GLYMA_07G002300 (V-ATPase 69 kDa subunit), Glycine max

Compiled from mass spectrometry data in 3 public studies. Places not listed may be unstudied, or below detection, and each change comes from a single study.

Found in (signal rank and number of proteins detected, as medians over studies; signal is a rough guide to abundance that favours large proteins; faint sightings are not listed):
• miso (microbial community with Glycine max): no. 260 of 1200 (1 study)
• leaf (Glycine max with Tetranychus urticae): no. 240 of 840 (1 study)
• tofu: no. 480 of 1300 (1 study)
• tempeh (microbial community with Glycine max): no. 580 of 1100 (1 study)
• root: no. 2300 of 5500 (1 study)

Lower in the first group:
• flooding (2 days) vs non-flooded, in mutant line — roots including hypocotyl of 4-day-old soybean seedlings, flooding-tolerant mutant line — 2× (n=3)